# proline dehydrogenase (SCO5519), Streptomyces coelicolor [Q9Z560]

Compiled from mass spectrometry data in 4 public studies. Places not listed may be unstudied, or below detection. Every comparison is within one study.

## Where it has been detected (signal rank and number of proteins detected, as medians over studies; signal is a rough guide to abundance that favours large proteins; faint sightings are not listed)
- cultured cells: rank 780 of 1900 (2 studies, 560 to 1000)

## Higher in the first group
- Streptomyces coelicolor colonies grown on SFM agar | strain 2H1I vs wild type | 6.7-fold (n=3)
- Streptomyces coelicolor colonies grown on SFM agar | strain 9H1A vs wild type | 2.5-fold (n=3)
- 70S ribosome fractions from Streptomyces coelicolor A3(2) wblC deletion mutant cells vs 70S ribosome fractions from wild-type Streptomyces coelicolor A3(2) cells | wblC deletion vs wild type, both treated with tetracycline | 1.6-fold (n=4)

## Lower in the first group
- Streptomyces coelicolor A3(2) scbA deletion strains grown on solid 79NG medium | atrA overexpression vs empty vector, both in scbA deletion strain, 27 h | 1.5-fold (n=3)